== Snrpb2, Small nuclear ribonucleoprotein polypeptide B2 in Rattus norvegicus ==

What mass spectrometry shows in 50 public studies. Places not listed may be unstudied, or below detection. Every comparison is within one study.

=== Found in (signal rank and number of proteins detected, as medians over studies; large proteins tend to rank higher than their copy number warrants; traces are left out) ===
- cultured neuronal cells  #760 of 6300 (1 study)
- ovary  #670 of 2400 (1 study)
- heart primordium  #1200 of 7200 (1 study)
- primitive heart tube  #1300 of 7100 (1 study)
- testis  #1300 of 4400 (2 studies, 950 to 1700)
- lung  #1800 of 7600 (2 studies, 1700 to 1900)
- NR8383 cells  #1700 of 6000 (1 study)
- thymus  #1400 of 3800 (1 study)
- INS-1E cells  #2200 of 10000 (1 study)
- oligodendrocyte precursor cells  #1300 of 3400 (1 study)
- submandibular gland  #1700 of 4700 (1 study)
- INS-1 cells  #1900 of 5000 (1 study)
- cortical neurons  #1600 of 3300 (2 studies, 1400 to 1800)
- PC12 cells  #1700 of 3600 (1 study)
- kidney  #2500 of 7300 (3 studies, 1300 to 3000)
- cardiomyocytes  #2000 of 4700 (2 studies, 1600 to 2500)
- cardiomyocyte-neuron co-culture  #1600 of 2500 (1 study)
- atrial cardiomyocytes  #2100 of 4400 (1 study)
- bone marrow mesenchymal stromal cells  #2700 of 7300 (1 study)
- nucleus accumbens  #2500 of 5900 (2 studies, 1300 to 3700)
- R28 cells  #2100 of 4200 (1 study)
- kidney tubules  #2600 of 5900 (1 study)
- astrocytes  #2000 of 3700 (1 study)
- RCS cells  #2000 of 3400 (1 study)
- cerebral cortex  #2200 of 3900 (1 study)
- brain  #2700 of 6100 (2 studies, 2000 to 3500)
- glomerulus  #2800 of 6200 (1 study)
- frontal cortex  #2600 of 4800 (1 study)
- liver  #2300 of 3900 (4 studies, 2200 to 4400)
- heart  #3100 of 6400 (3 studies, 2700 to 3600)
- medial prefrontal cortex  #2700 of 4500 (1 study)
- spermatids  #2600 of 4200 (1 study)
- spermatocytes  #2900 of 4300 (1 study)
- Sertoli cells  #3000 of 4400 (1 study)
- hippocampus  #3400 of 5200 (6 studies, 1900 to 4100)
- spinal cord  #3900 of 6900 (2 studies, 3800 to 4000)
- right ventricle  #3600 of 5300 (1 study)
- left atrium  #3800 of 5600 (1 study)
- right atrium  #3800 of 5700 (1 study)
- neurointermediate lobe of pituitary  #4700 of 7400 (2 studies, 4400 to 5000)

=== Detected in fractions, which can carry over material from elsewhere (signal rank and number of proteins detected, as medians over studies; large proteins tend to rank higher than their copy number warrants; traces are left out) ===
- forebrain, nucleus  #55 of 850 (1 study)
- INS-1E cells, nucleus  #1300 of 9300 (1 study)
- INS-1E cells, membranes  #1400 of 9300 (1 study)
- liver, microsomes  #1100 of 5400 (1 study)

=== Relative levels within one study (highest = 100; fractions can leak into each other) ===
- testis 100, lung 78, kidney 57, skeletal muscle 50
- fractions of INS-1E cells: nucleus 100, membranes 69, whole 40, cytoplasm 11

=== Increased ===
- angiotumoroid (tumor cells plus microvascular fragments) vs tumor cell spheroid, in angiotumoroids of primary rat breast tumor cells co-cultured with adipose-derived microvascular fragments in low-attachment culture vs spheroids of primary rat breast tumor cells grown in low-attachment culture: 1.7-fold (n=4)

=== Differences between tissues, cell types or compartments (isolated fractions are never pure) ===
- cytoplasm vs total lysate, in Rattus norvegicus INS-1E cells: 5-fold lower (n=3)
- nucleus vs total lysate, in Rattus norvegicus INS-1E cells: 2.4-fold higher (n=3)
- testis vs kidney, in Rattus norvegicus: 1.8-fold higher (n=4)